Title: nin, DNA-entry nuclease inhibitor in Bacillus subtilis

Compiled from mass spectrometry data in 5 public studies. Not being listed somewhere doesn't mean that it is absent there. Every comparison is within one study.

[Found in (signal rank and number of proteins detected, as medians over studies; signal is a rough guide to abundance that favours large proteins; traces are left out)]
  cultured cells [#930 of 1800 (3 studies, 890 to 1400)]
  pellicle biofilm [#1500 of 2500 (1 study)]

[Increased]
  3% ethanol (60 min) vs untreated [Bacillus subtilis PY79 wild-type cells]: 2.2x (n=3)
  3% ethanol (60 min) vs untreated, in stressosome deletion strain [Bacillus subtilis PY79 cells with clean deletion of rsbRA-rsbS and all other stressosome components]: 2.3x (n=3)
  3% ethanol (60 min) vs untreated, in rsbRA/rsbS stop-codon strain [Bacillus subtilis PY79 cells with stop codons in rsbRA and rsbS and deletion of other stressosome components]: 1.9x (n=3)
  60 min at 54 °C vs before heat shock, wild type [Bacillus subtilis cultures grown in LB medium at 37 °C]: 2.5x (n=3)
  30 min at 54 °C vs before heat shock, ymcA deletion [Bacillus subtilis cultures grown in LB medium at 37 °C]: 4x (n=3)
  60 min at 54 °C vs before heat shock, ymcA deletion [Bacillus subtilis cultures grown in LB medium at 37 °C]: 5.8x (n=3)

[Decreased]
  75 g/L surfactin (10 min) vs untreated [Bacillus subtilis strain 168 (KM0) cells grown in mineral salt medium]: 1.8x (n=3)
  ymcA deletion vs wild type, late exponential phase [Bacillus subtilis 168 cells grown in LB]: 1.6x (n=4)
  20 h vs 8 h of biofilm growth [pellicle biofilm of Bacillus subtilis NCIB 3610]: 1.8x (n=3)
  32 h vs 8 h of biofilm growth [pellicle biofilm of Bacillus subtilis NCIB 3610]: 2.3x (n=3)